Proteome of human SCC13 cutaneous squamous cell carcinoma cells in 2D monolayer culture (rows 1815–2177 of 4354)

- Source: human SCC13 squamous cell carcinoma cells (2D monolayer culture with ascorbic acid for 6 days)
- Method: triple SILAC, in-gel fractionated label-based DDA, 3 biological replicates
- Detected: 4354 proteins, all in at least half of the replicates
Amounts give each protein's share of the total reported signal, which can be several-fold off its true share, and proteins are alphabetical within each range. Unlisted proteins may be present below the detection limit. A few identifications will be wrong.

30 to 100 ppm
AAK1 (AP2-associated protein kinase 1) [Q2M2I8]; AARSD1 (Alanyl-tRNA editing protein Aarsd1) [Q9BTE6]; ABHD11 (sn-1-specific diacylglycerol lipase ABHD11) [Q8NFV4]; ACAD9 (Complex I assembly factor ACAD9, mitochondrial) [Q9H845]; ACAP2 (Arf-GAP with coiled-coil, ANK repeat and PH domain-containing protein 2) [Q15057]; ACSF2 (Medium-chain acyl-CoA ligase ACSF2, mitochondrial) [Q96CM8]; AFAP1L2 (Actin filament-associated protein 1-like 2) [Q8N4X5]; AIDA (Axin interactor, dorsalization-associated protein) [Q96BJ3]; AKAP8 (A-kinase anchor protein 8) [O43823]; ANAPC1 (Anaphase-promoting complex subunit 1) [Q9H1A4]; ANKLE2 (Ankyrin repeat and LEM domain-containing protein 2) [Q86XL3]; ANKS1A (Ankyrin repeat and SAM domain-containing protein 1A) [Q92625]; ANP32B (Acidic leucine-rich nuclear phosphoprotein 32 family member B) [Q92688]; ANXA8L1 (Annexin A8-like protein 1) [Q5VT79].
ARHGAP18 (Rho GTPase-activating protein 18) [Q8N392]; ARIH1 (E3 ubiquitin-protein ligase ARIH1) [Q9Y4X5]; ARMC6 (Armadillo repeat-containing protein 6) [Q6NXE6]; ASH2L (Set1/Ash2 histone methyltransferase complex subunit ASH2) [Q9UBL3]; ASL (Argininosuccinate lyase) [P04424]; ASPSCR1 (Tether containing UBX domain for GLUT4) [Q9BZE9]; ATAD3B (ATPase family AAA domain-containing protein 3B) [Q5T9A4]; ATG3 (Ubiquitin-like-conjugating enzyme ATG3) [Q9NT62]; ATP6V0D1 (V-type proton ATPase subunit d 1) [P61421]; ATP6V1C1 (V-type proton ATPase subunit C 1) [P21283]; ATP6V1H (V-type proton ATPase subunit H) [Q9UI12]; BAIAP2 (BAR/IMD domain-containing adapter protein 2) [Q9UQB8]; BAIAP2L1 (BAR/IMD domain-containing adapter protein 2-like 1) [Q9UHR4]; BCAR3 (Breast cancer anti-estrogen resistance protein 3) [O75815].
BCAT1 (Branched-chain-amino-acid aminotransferase, cytosolic) [P54687]; BCCIP (BRCA2 and CDKN1A-interacting protein) [Q9P287]; BCR (Breakpoint cluster region protein) [P11274]; BLMH (Bleomycin hydrolase) [Q13867]; BOD1L1 (Biorientation of chromosomes in cell division protein 1-like 1) [Q8NFC6]; BROX (BRO1 domain-containing protein BROX) [Q5VW32]; BST2 (Bone marrow stromal antigen 2) [Q10589]; BTAF1 (TATA-binding protein-associated factor 172) [O14981]; BYSL (Bystin) [Q13895]; CA2 (Carbonic anhydrase 2) [P00918]; CARM1 (Histone-arginine methyltransferase CARM1) [Q86X55]; CARMIL1 (F-actin-uncapping protein LRRC16A) [Q5VZK9]; CARS2 (Probable cysteine--tRNA ligase, mitochondrial) [Q9HA77]; CAVIN3 (Caveolae-associated protein 3) [Q969G5].
CBL (E3 ubiquitin-protein ligase CBL) [P22681]; CCDC22 (Coiled-coil domain-containing protein 22) [O60826]; CCNB1 (G2/mitotic-specific cyclin-B1) [P14635]; CCNK (Cyclin-K) [O75909]; CDC42BPB (Serine/threonine-protein kinase MRCK beta) [Q9Y5S2]; CHAMP1 (Chromosome alignment-maintaining phosphoprotein 1) [Q96JM3]; CHMP1A (Charged multivesicular body protein 1a) [Q9HD42]; CHMP2A (Charged multivesicular body protein 2a) [O43633]; CIAO1 (Probable cytosolic iron-sulfur protein assembly protein CIAO1) [O76071]; CKMT1A (Creatine kinase U-type, mitochondrial) [P12532]; CNBP (CCHC-type zinc finger nucleic acid binding protein) [P62633]; CNOT3 (CCR4-NOT transcription complex subunit 3) [O75175]; COL17A1 (Collagen alpha-1(XVII) chain) [Q9UMD9]; COPE (Coatomer subunit epsilon) [O14579].
COPS7A (COP9 signalosome complex subunit 7a) [Q9UBW8]; CORO1A (Coronin-1A) [P31146]; CORO7 (Coronin-7) [P57737]; CPSF2 (Cleavage and polyadenylation specificity factor subunit 2) [Q9P2I0]; CPT1A (Carnitine O-palmitoyltransferase 1, liver isoform) [P50416]; CRELD2 (Protein disulfide isomerase CRELD2) [Q6UXH1]; CRKL (Crk-like protein) [P46109]; CSNK2A2 (Casein kinase II subunit alpha') [P19784]; CSTF1 (Cleavage stimulation factor subunit 1) [Q05048]; CSTF2T (Cleavage stimulation factor subunit 2 tau variant) [Q9H0L4]; CTTNBP2NL (CTTNBP2 N-terminal-like protein) [Q9P2B4]; CUL4A (Cullin-4A) [Q13619]; CYC1 (Cytochrome c1, heme protein, mitochondrial) [P08574]; CYP51A1 (Lanosterol 14-alpha demethylase) [Q16850].
CYRIB (CYFIP-related Rac1 interactor B) [Q9NUQ9]; DAD1 (Dolichyl-diphosphooligosaccharide--protein glycosyltransferase subunit DAD1) [P61803]; DAXX (Death domain-associated protein 6) [Q9UER7]; DCK (Deoxycytidine kinase) [P27707]; DCUN1D5 (DCN1-like protein 5) [Q9BTE7]; DDRGK1 (DDRGK domain-containing protein 1) [Q96HY6]; DDX41 (Probable ATP-dependent RNA helicase DDX41) [Q9UJV9]; DERPC (Decreased expression in renal and prostate cancer protein) [P0CG12]; DFFA (DNA fragmentation factor subunit alpha) [O00273]; DHX37 (Probable ATP-dependent RNA helicase DHX37) [Q8IY37]; DIS3L2 (DIS3-like exonuclease 2) [Q8IYB7]; DNAJC10 (DnaJ homolog subfamily C member 10) [Q8IXB1]; DNAJC11 (DnaJ homolog subfamily C member 11) [Q9NVH1]; DNAJC2 (DnaJ homolog subfamily C member 2) [Q99543].
DNAJC9 (DnaJ homolog subfamily C member 9) [Q8WXX5]; DNMBP (Dynamin-binding protein) [Q6XZF7]; DOCK5 (Dedicator of cytokinesis protein 5) [Q9H7D0]; DRG2 (Developmentally-regulated GTP-binding protein 2) [P55039]; DSG2 (Desmoglein-2) [Q14126]; DUS3L (tRNA-dihydrouridine(47) synthase [NAD(P)(+)]-like) [Q96G46]; ECHDC1 (Ethylmalonyl-CoA decarboxylase) [Q9NTX5]; ECI2 (Enoyl-CoA delta isomerase 2) [O75521]; EEA1 (Early endosome antigen 1) [Q15075]; EIF2AK4 (eIF-2-alpha kinase GCN2) [Q9P2K8]; EIF2B2 (Translation initiation factor eIF2B subunit beta) [P49770]; EIF2B3 (Translation initiation factor eIF2B subunit gamma) [Q9NR50]; EIF2B4 (Translation initiation factor eIF2B subunit delta) [Q9UI10]; EIF4A2 (Eukaryotic initiation factor 4A-II) [Q14240].
ELP2 (Elongator complex protein 2) [Q6IA86]; EMC2 (ER membrane protein complex subunit 2) [Q15006]; EPHX1 (Epoxide hydrolase 1) [P07099]; EPN1 (Epsin-1) [Q9Y6I3]; ERCC6L (DNA excision repair protein ERCC-6-like) [Q2NKX8]; ERF (ETS domain-containing transcription factor ERF) [P50548]; ESYT2 (Extended synaptotagmin-2) [A0FGR8]; EXD2 (Exonuclease 3'-5' domain-containing protein 2) [Q9NVH0]; EXOC1 (Exocyst complex component 1) [Q9NV70]; EXOC8 (Exocyst complex component 8) [Q8IYI6]; EXOSC2 (Exosome complex component RRP4) [Q13868]; EXOSC9 (Exosome complex component RRP45) [Q06265]; FAH (Fumarylacetoacetase) [P16930]; FAM120C (Constitutive coactivator of PPAR-gamma-like protein 2) [Q9NX05].
FANCI (Fanconi anemia group I protein) [Q9NVI1]; FBLN1 (Fibulin-1) [P23142]; FDXR (NADPH:adrenodoxin oxidoreductase, mitochondrial) [P22570]; FKBP10 (Peptidyl-prolyl cis-trans isomerase FKBP10) [Q96AY3]; FKBP15 (FK506-binding protein 15) [Q5T1M5]; FN3KRP (Ketosamine-3-kinase) [Q9HA64]; FOXK1 (Forkhead box protein K1) [P85037]; FRG1 (Protein FRG1) [Q14331]; FTH1 (Ferritin heavy chain) [P02794]; FTO (Alpha-ketoglutarate-dependent dioxygenase FTO) [Q9C0B1]; GALE (UDP-glucose 4-epimerase) [Q14376]; GBP1 (Guanylate-binding protein 1) [P32455]; GEMIN4 (Gem-associated protein 4) [P57678]; GET4 (Golgi to ER traffic protein 4 homolog) [Q7L5D6].
GLO1 (Lactoylglutathione lyase) [Q04760]; GOPC (Golgi-associated PDZ and coiled-coil motif-containing protein) [Q9HD26]; GPKOW (G-patch domain and KOW motifs-containing protein) [Q92917]; GPN1 (GPN-loop GTPase 1) [Q9HCN4]; GPNMB (Transmembrane glycoprotein NMB) [Q14956]; GSDMD (Gasdermin-D) [P57764]; GTF2B (Transcription initiation factor IIB) [Q00403]; GTF2F2 (General transcription factor IIF subunit 2) [P13984]; GTF2H1 (General transcription factor IIH subunit 1) [P32780]; HDHD5 (Haloacid dehalogenase-like hydrolase domain-containing 5) [Q9BXW7]; HEATR3 (HEAT repeat-containing protein 3) [Q7Z4Q2]; HEATR5B (HEAT repeat-containing protein 5B) [Q9P2D3]; HEBP2 (Heme-binding protein 2) [Q9Y5Z4]; HELZ (Probable helicase with zinc finger domain) [P42694].
HEXB (Beta-hexosaminidase subunit beta) [P07686]; HIP1R (Huntingtin-interacting protein 1-related protein) [O75146]; HLA-H (Putative HLA class I histocompatibility antigen, alpha chain H) [P01893]; HNRNPH2 (Heterogeneous nuclear ribonucleoprotein H2) [P55795]; HNRNPLL (Heterogeneous nuclear ribonucleoprotein L-like) [Q8WVV9]; HPF1 (Histone PARylation factor 1) [Q9NWY4]; HSDL2 (Hydroxysteroid dehydrogenase-like protein 2) [Q6YN16]; IKBIP (Inhibitor of nuclear factor kappa-B kinase-interacting protein) [Q70UQ0]; IMPA1 (Inositol monophosphatase 1) [P29218]; IMPDH1 (Inosine-5'-monophosphate dehydrogenase 1) [P20839]; IQGAP3 (Ras GTPase-activating-like protein IQGAP3) [Q86VI3]; IRF9 (Interferon regulatory factor 9) [Q00978]; IRGQ (Immunity-related GTPase family Q protein) [Q8WZA9]; ITGA5 (Integrin alpha-5) [P08648].
JPT2 (Jupiter microtubule associated homolog 2) [Q9H910]; KIF13A (Kinesin-like protein KIF13A) [Q9H1H9]; KRI1 (Protein KRI1 homolog) [Q8N9T8]; KTN1 (Kinectin) [Q86UP2]; LAMP2 (Lysosome-associated membrane glycoprotein 2) [P13473]; LARP4 (La-related protein 4) [Q71RC2]; LARP7 (La-related protein 7) [Q4G0J3]; LLGL1 (Lethal(2) giant larvae protein homolog 1) [Q15334]; LMOD1 (Leiomodin-1) [P29536]; LRRC41 (Leucine-rich repeat-containing protein 41) [Q15345]; LSM12 (Protein LSM12) [Q3MHD2]; LSM14A (Protein LSM14 homolog A) [Q8ND56]; LTN1 (E3 ubiquitin-protein ligase listerin) [O94822]; MADD (MAP kinase-activating death domain protein) [Q8WXG6].
MAGED2 (Melanoma-associated antigen D2) [Q9UNF1]; MAP1S (Microtubule-associated protein 1S) [Q66K74]; MAP7 (Ensconsin) [Q14244]; MAPK3 (Mitogen-activated protein kinase 3) [P27361]; MESD (LRP chaperone MESD) [Q14696]; MFN2 (Mitofusin-2) [O95140]; MNAT1 (CDK-activating kinase assembly factor MAT1) [P51948]; MON2 (Protein MON2 homolog) [Q7Z3U7]; MORC2 (ATPase MORC2) [Q9Y6X9]; MPG (DNA-3-methyladenine glycosylase) [P29372]; MPST (3-mercaptopyruvate sulfurtransferase) [P25325]; MRI1 (Methylthioribose-1-phosphate isomerase) [Q9BV20]; MRPL19 (Large ribosomal subunit protein bL19m) [P49406]; MRPL45 (Large ribosomal subunit protein mL45) [Q9BRJ2].
MRPS27 (Small ribosomal subunit protein mS27) [Q92552]; MRPS30 (Large ribosomal subunit protein mL65) [Q9NP92]; MRTO4 (mRNA turnover protein 4 homolog) [Q9UKD2]; MTCH2 (Mitochondrial carrier homolog 2) [Q9Y6C9]; MTR (Methionine synthase) [Q99707]; MTX1 (Metaxin-1) [Q13505]; MVK (Mevalonate kinase) [Q03426]; NAGA (Alpha-N-acetylgalactosaminidase) [P17050]; NAGK (N-acetyl-D-glucosamine kinase) [Q9UJ70]; NAPRT (Nicotinate phosphoribosyltransferase) [Q6XQN6]; NDUFS2 (NADH dehydrogenase [ubiquinone] iron-sulfur protein 2, mitochondrial) [O75306]; NDUFS3 (NADH dehydrogenase [ubiquinone] iron-sulfur protein 3, mitochondrial) [O75489]; NEDD4 (E3 ubiquitin-protein ligase NEDD4) [P46934]; NFIX (Nuclear factor 1 X-type) [Q14938].
NFKB1 (Nuclear factor NF-kappa-B p105 subunit) [P19838]; NHLRC2 (NHL repeat-containing protein 2) [Q8NBF2]; NIBAN1 (Protein Niban 1) [Q9BZQ8]; NKRF (NF-kappa-B-repressing factor) [O15226]; NNT (NAD(P) transhydrogenase, mitochondrial) [Q13423]; NOB1 (RNA-binding protein NOB1) [Q9ULX3]; NOL10 (Nucleolar protein 10) [Q9BSC4]; NPC1 (NPC intracellular cholesterol transporter 1) [O15118]; NRP1 (Neuropilin-1) [O14786]; NT5DC1 (5'-nucleotidase domain-containing protein 1) [Q5TFE4]; NTMT1 (N-terminal Xaa-Pro-Lys N-methyltransferase 1) [Q9BV86]; NUCKS1 (Nuclear ubiquitous casein and cyclin-dependent kinase substrate 1) [Q9H1E3]; NUDT21 (Cleavage and polyadenylation specificity factor subunit 5) [O43809]; P3H4 (Endoplasmic reticulum protein SC65) [Q92791].
P4HA2 (Prolyl 4-hydroxylase subunit alpha-2) [O15460]; PACS1 (Phosphofurin acidic cluster sorting protein 1) [Q6VY07]; PARN (Poly(A)-specific ribonuclease PARN) [O95453]; PARP10 (Protein mono-ADP-ribosyltransferase PARP10) [Q53GL7]; PARP9 (Protein mono-ADP-ribosyltransferase PARP9) [Q8IXQ6]; PATJ (InaD-like protein) [Q8NI35]; PAWR (PRKC apoptosis WT1 regulator protein) [Q96IZ0]; PCF11 (Pre-mRNA cleavage complex 2 protein Pcf11) [O94913]; PCK2 (Phosphoenolpyruvate carboxykinase [GTP], mitochondrial) [Q16822]; PCYT1A (Choline-phosphate cytidylyltransferase A) [P49585]; PDCD2L (Programmed cell death protein 2-like) [Q9BRP1]; PDE4DIP (Myomegalin) [Q5VU43]; PDHX (Pyruvate dehydrogenase protein X component, mitochondrial) [O00330]; PEG10 (Retrotransposon-derived protein PEG10) [Q86TG7].
PELO (Protein pelota homolog) [Q9BRX2]; PEX1 (Peroxisomal ATPase PEX1) [O43933]; PEX19 (Peroxisomal biogenesis factor 19) [P40855]; PFKFB2 (6-phosphofructo-2-kinase/fructose-2,6-bisphosphatase 2) [O60825]; PHF6 (PHD finger protein 6) [Q8IWS0]; PHLDB1 (Pleckstrin homology-like domain family B member 1) [Q86UU1]; PIEZO1 (Piezo-type mechanosensitive ion channel component 1) [Q92508]; PIK3R4 (Phosphoinositide 3-kinase regulatory subunit 4) [Q99570]; PLEKHA6 (Pleckstrin homology domain-containing family A member 6) [Q9Y2H5]; PLRG1 (Pleiotropic regulator 1) [O43660]; PMM2 (Phosphomannomutase 2) [O15305]; PNO1 (RNA-binding protein PNO1) [Q9NRX1]; PNPLA6 (Patatin-like phospholipase domain-containing protein 6) [Q8IY17]; POLDIP2 (Polymerase delta-interacting protein 2) [Q9Y2S7].
POLR1G (DNA-directed RNA polymerase I subunit RPA34) [O15446]; POLR2C (DNA-directed RNA polymerase II subunit RPB3) [P19387]; POM121C (Nuclear envelope pore membrane protein POM 121C) [A8CG34]; PPAN (Suppressor of SWI4 1 homolog) [Q9NQ55]; PPCS (Phosphopantothenate--cysteine ligase) [Q9HAB8]; PPP1R3D (Protein phosphatase 1 regulatory subunit 3D) [O95685]; PPP1R7 (Protein phosphatase 1 regulatory subunit 7) [Q15435]; PPP4R3A (Serine/threonine-protein phosphatase 4 regulatory subunit 3A) [Q6IN85]; PPP6R2 (Serine/threonine-protein phosphatase 6 regulatory subunit 2) [O75170]; PRCC (Proline-rich protein PRCC) [Q92733]; PRDX2 (Peroxiredoxin-2) [P32119]; PRDX3 (Thioredoxin-dependent peroxide reductase, mitochondrial) [P30048]; PRKACA (cAMP-dependent protein kinase catalytic subunit alpha) [P17612]; PRKRA (Interferon-inducible double-stranded RNA-dependent protein kinase activator A) [O75569].
PRPSAP2 (Phosphoribosyl pyrophosphate synthase-associated protein 2) [O60256]; PRRC1 (Protein PRRC1) [Q96M27]; PSMB4 (Proteasome subunit beta type-4) [P28070]; PSME4 (Proteasome activator complex subunit 4) [Q14997]; PSMG2 (Proteasome assembly chaperone 2) [Q969U7]; PTGS2 (Prostaglandin G/H synthase 2) [P35354]; PTK2B (Protein-tyrosine kinase 2-beta) [Q14289]; PTMA (Prothymosin alpha) [P06454]; PURB (Transcriptional regulator protein Pur-beta) [Q96QR8]; PXDN (Peroxidasin homolog) [Q92626]; PYCR2 (Pyrroline-5-carboxylate reductase 2) [Q96C36]; QDPR (Dihydropteridine reductase) [P09417]; QRICH1 (Transcriptional regulator QRICH1) [Q2TAL8]; QTRT1 (Queuine tRNA-ribosyltransferase catalytic subunit 1) [Q9BXR0].
RAB21 (Ras-related protein Rab-21) [Q9UL25]; RAB32 (Ras-related protein Rab-32) [Q13637]; RABL6 (Rab-like protein 6) [Q3YEC7]; RAD18 (E3 ubiquitin-protein ligase RAD18) [Q9NS91]; RAE1 (mRNA export factor RAE1) [P78406]; RAI14 (Ankycorbin) [Q9P0K7]; RALA (Ras-related protein Ral-A) [P11233]; RBM5 (RNA-binding protein 5) [P52756]; RCOR1 (REST corepressor 1) [Q9UKL0]; RELCH (RAB11-binding protein RELCH) [Q9P260]; REPIN1 (DNA-binding protein REPIN1) [Q9BWE0]; RFC5 (Replication factor C subunit 5) [P40937]; RIOK2 (Serine/threonine-protein kinase RIO2) [Q9BVS4]; RNF31 (E3 ubiquitin-protein ligase RNF31) [Q96EP0].
RPL12 (Large ribosomal subunit protein uL11) [P30050]; RPS14 (Small ribosomal subunit protein uS11) [P62263]; RRM2 (Ribonucleoside-diphosphate reductase subunit M2) [P31350]; RRP9 (U3 small nucleolar RNA-interacting protein 2) [O43818]; RSU1 (Ras suppressor protein 1) [Q15404]; SAMD9 (Sterile alpha motif domain-containing protein 9) [Q5K651]; SAP130 (Histone deacetylase complex subunit SAP130) [Q9H0E3]; SARS2 (Serine--tRNA ligase, mitochondrial) [Q9NP81]; SCAF11 (Protein SCAF11) [Q99590]; SCAF4 (SR-related and CTD-associated factor 4) [O95104]; SDC4 (Syndecan-4) [P31431]; SEPTIN8 (Septin-8) [Q92599]; SERPINE1 (Plasminogen activator inhibitor 1) [P05121]; SFXN3 (Sideroflexin-3) [Q9BWM7].
SH3GLB1 (Endophilin-B1) [Q9Y371]; SHC1 (SHC-transforming protein 1) [P29353]; SKIC8 (Superkiller complex protein 8) [Q9GZS3]; SLC2A1 (Solute carrier family 2, facilitated glucose transporter member 1) [P11166]; SLC38A2 (Sodium-coupled neutral amino acid symporter 2) [Q96QD8]; SMAP (Small acidic protein) [O00193]; SMARCD2 (SWI/SNF-related matrix-associated actin-dependent regulator of chromatin subfamily D member 2) [Q92925]; SMC2 (Structural maintenance of chromosomes protein 2) [O95347]; SMNDC1 (Survival of motor neuron-related-splicing factor 30) [O75940]; SNX17 (Sorting nexin-17) [Q15036]; SRCAP (Helicase SRCAP) [Q6ZRS2]; SRPK2 (SRSF protein kinase 2) [P78362]; STIM1 (Stromal interaction molecule 1) [Q13586]; STK39 (STE20/SPS1-related proline-alanine-rich protein kinase) [Q9UEW8].
STX7 (Syntaxin-7) [O15400]; SUGP2 (SURP and G-patch domain-containing protein 2) [Q8IX01]; SUN1 (SUN domain-containing protein 1) [O94901]; SUPV3L1 (ATP-dependent RNA helicase SUPV3L1, mitochondrial) [Q8IYB8]; SWAP70 (Switch-associated protein 70) [Q9UH65]; TACC1 (Transforming acidic coiled-coil-containing protein 1) [O75410]; TAGLN (Transgelin) [Q01995]; TANC1 (Protein TANC1) [Q9C0D5]; TCEAL4 (Transcription elongation factor A protein-like 4) [Q96EI5]; TCF20 (Transcription factor 20) [Q9UGU0]; TEX264 (Testis-expressed protein 264) [Q9Y6I9]; TFAP2A (Transcription factor AP-2-alpha) [P05549]; THOC2 (THO complex subunit 2) [Q8NI27]; THOC3 (THO complex subunit 3) [Q96J01].
THUMPD1 (THUMP domain-containing protein 1) [Q9NXG2]; TIGAR (Fructose-2,6-bisphosphatase TIGAR) [Q9NQ88]; TJP2 (Tight junction protein 2) [Q9UDY2]; TM9SF2 (Transmembrane 9 superfamily member 2) [Q99805]; TMEM214 (Transmembrane protein 214) [Q6NUQ4]; TNS3 (Tensin-3) [Q68CZ2]; TNXB (Tenascin-X) [P22105]; TP53RK (EKC/KEOPS complex subunit TP53RK) [Q96S44]; TPD52 (Tumor protein D52) [P55327]; TRIM16 (Tripartite motif-containing protein 16) [O95361]; TRIM56 (E3 ubiquitin-protein ligase TRIM56) [Q9BRZ2]; TRMT5 (tRNA (guanine(37)-N(1))-methyltransferase) [Q32P41]; TSFM (Elongation factor Ts, mitochondrial) [P43897]; TSG101 (Tumor susceptibility gene 101 protein) [Q99816].
TTC1 (Tetratricopeptide repeat protein 1) [Q99614]; TUBGCP2 (Gamma-tubulin complex component 2) [Q9BSJ2]; UBA5 (Ubiquitin-like modifier-activating enzyme 5) [Q9GZZ9]; UBA7 (Ubiquitin-like modifier-activating enzyme 7) [P41226]; UBE2K (Ubiquitin-conjugating enzyme E2 K) [P61086]; UBQLN2 (Ubiquilin-2) [Q9UHD9]; UBR1 (E3 ubiquitin-protein ligase UBR1) [Q8IWV7]; UMPS (Uridine 5'-monophosphate synthase) [P11172]; UPF3B (Regulator of nonsense transcripts 3B) [Q9BZI7]; UPP1 (Uridine phosphorylase 1) [Q16831]; USP19 (Ubiquitin carboxyl-terminal hydrolase 19) [O94966]; USP24 (Ubiquitin carboxyl-terminal hydrolase 24) [Q9UPU5]; UTP4 (U3 small nucleolar RNA-associated protein 4 homolog) [Q969X6]; VASN (Vasorin) [Q6EMK4].
VPS26B (Vacuolar protein sorting-associated protein 26B) [Q4G0F5]; VPS4A (Vacuolar protein sorting-associated protein 4A) [Q9UN37]; VPS4B (Vacuolar protein sorting-associated protein 4B) [O75351]; VPS50 (Syndetin) [Q96JG6]; VPS51 (Vacuolar protein sorting-associated protein 51 homolog) [Q9UID3]; WAPL (Wings apart-like protein homolog) [Q7Z5K2]; WDR3 (WD repeat-containing protein 3) [Q9UNX4]; WDR33 (pre-mRNA 3' end processing protein WDR33) [Q9C0J8]; XRN1 (5'-3' exoribonuclease 1) [Q8IZH2]; ZC3H7A (Zinc finger CCCH domain-containing protein 7A) [Q8IWR0]; ZFP91 (E3 ubiquitin-protein ligase ZFP91) [Q96JP5]; ZMYM4 (Zinc finger MYM-type protein 4) [Q5VZL5]; ZW10 (Centromere/kinetochore protein zw10 homolog) [O43264].